Title: Compounds identified by LC-MS/MS in tofu

Tofu is made by coagulating soy milk from soybeans (Glycine max) and pressing the curd. A sample was extracted with ethanol and analysed with reversed-phase liquid chromatography and positive-mode tandem mass spectrometry. Compounds were identified by library matching of their fragment spectra, so the list covers only a small part of the food's metabolites.

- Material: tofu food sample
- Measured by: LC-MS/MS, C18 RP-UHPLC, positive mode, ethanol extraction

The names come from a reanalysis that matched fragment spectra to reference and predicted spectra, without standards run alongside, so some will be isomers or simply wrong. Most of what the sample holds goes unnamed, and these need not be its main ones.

12-Hydroxyjasmonic acid; Glu-Tyr; Phenylalanine; Tryptophan; Tyrosine.

Aromatic amino acids and the dipeptide Glu-Tyr are consistent with a food made from soy protein. 12-Hydroxyjasmonic acid, a jasmonate from the soybean itself, also appears.